== TG 18:3_22:6_22:6 ==

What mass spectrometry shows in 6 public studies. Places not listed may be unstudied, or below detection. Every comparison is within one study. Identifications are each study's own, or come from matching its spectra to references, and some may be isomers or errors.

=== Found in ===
liver (Mus musculus)  2 studies
skeletal muscle (Danio rerio)  1 study
retina (Mus musculus)  1 study
adipose tissue (Mus musculus)  1 study

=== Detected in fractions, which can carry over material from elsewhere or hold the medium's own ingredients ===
heart, mitochondria (Mus musculus)  1 study

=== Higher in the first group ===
maternal LPS (12 h) vs vehicle, in liver of female fetuses of C57BL/6JRj mice at gestation day 17: 3.6-fold (n=8)
LPS (5 h) vs vehicle, in liver of pregnant mice at gestational day 17: 2.4-fold (n=7)